== NEC2 (Nuclear egress protein 2) in Human herpesvirus 1 ==

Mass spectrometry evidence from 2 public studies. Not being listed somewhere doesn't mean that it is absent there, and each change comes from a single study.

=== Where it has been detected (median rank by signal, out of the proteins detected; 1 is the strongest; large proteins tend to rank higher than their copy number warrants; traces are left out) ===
* monocyte-derived mature dendritic cells (Homo sapiens with Human alphaherpesvirus 1) — no. 100 of 3900 (1 study)
* mature monocyte-derived dendritic cells (Homo sapiens with human herpesvirus 1) — no. 460 of 3800 (1 study)
* mature monocyte-derived dendritic cells (Homo sapiens with human herpesvirus 2) — no. 470 of 3800 (1 study)
* monocyte-derived mature dendritic cells (Homo sapiens with Human alphaherpesvirus 2) — no. 520 of 3900 (1 study)
* iPSC-derived neurons (Homo sapiens with Human alphaherpesvirus 1) — no. 2000 of 8400 (1 study)

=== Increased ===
* human iPSC-derived (KOLF2.1J) neurons differentiated for 21 days; HSV-1 (MOI 0.1, 5 days) vs mock infection: 17-fold (n=3)
* human iPSC-derived (KOLF2.1J) neurons differentiated for 21 days; HSV-1 (MOI 1, 5 days) vs mock infection: 19-fold (n=3)
* human iPSC-derived (KOLF2.1J) neurons differentiated for 21 days; HSV-1 (MOI 5, 5 days) vs mock infection: 17-fold (n=3)